== Escherichia coli Lipopolysaccharide export system permease protein LptF (lptF) ==

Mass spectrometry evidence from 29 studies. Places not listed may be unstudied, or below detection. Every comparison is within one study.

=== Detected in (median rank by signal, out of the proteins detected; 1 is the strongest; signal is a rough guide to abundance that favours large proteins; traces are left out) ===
• cultured cells (Escherichia coli with Piromyces finnis)  rank 840 of 1600 (1 study)
• biofilm  rank 1100 of 2100 (2 studies, 1100 to 1200)
• cultured cells  rank 1200 of 2100 (22 studies, middle half 990 to 1500)
• cultured cells (Escherichia coli with Escherichia phage hildybeyeler)  rank 1300 of 2400 (1 study)

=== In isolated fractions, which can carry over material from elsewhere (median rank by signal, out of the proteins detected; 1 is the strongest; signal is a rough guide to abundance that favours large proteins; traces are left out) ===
• cultured cells, protein aggregates  rank 190 of 2400 (1 study)
• cultured cells, membrane vesicles, gradient fraction 4  rank 310 of 2000 (1 study)
• cultured cells, membrane vesicles, gradient fraction 2  rank 200 of 760 (1 study)
• cultured cells, membrane vesicles, gradient fraction 3  rank 320 of 1600 (1 study)
• cultured cells, membrane vesicles, gradient fraction 5  rank 370 of 2000 (1 study)
• cultured cells, membrane vesicles, gradient fraction 6  rank 460 of 2000 (1 study)
• cultured cells, membranes  rank 420 of 1600 (2 studies, 300 to 540)
• cultured cells, membrane vesicles, gradient fraction 7  rank 560 of 2000 (1 study)

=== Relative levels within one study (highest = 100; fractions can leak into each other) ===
• fractions of cultured cells: membrane vesicles, gradient fraction 4 100, membrane vesicles, gradient fraction 3 85, membrane vesicles, gradient fraction 5 79, membrane vesicles, gradient fraction 2 67, down to membrane vesicles 27
• fractions of cultured cells: Tris/Triton X-100-soluble fraction 100, Tris/SDS-soluble fraction 64

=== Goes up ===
• Escherichia coli W3110 Δrha cells carrying a rhamnose-inducible expression vector, grown in LB | periplasmic hGH production (Hbp signal peptide) vs empty vector | quantified only in Hbp-hGH (n=3)

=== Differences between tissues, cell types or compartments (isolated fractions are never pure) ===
• Escherichia coli K-12 MG1655 cells grown in LB to early stationary phase | Tris/Triton X-100-soluble fraction vs Tris-soluble fraction | quantified only in Triton-soluble (n=3)
• Escherichia coli K-12 MG1655 cells grown in LB to early stationary phase | Tris/SDS-soluble fraction vs Tris-soluble fraction | quantified only in SDS-soluble (n=3)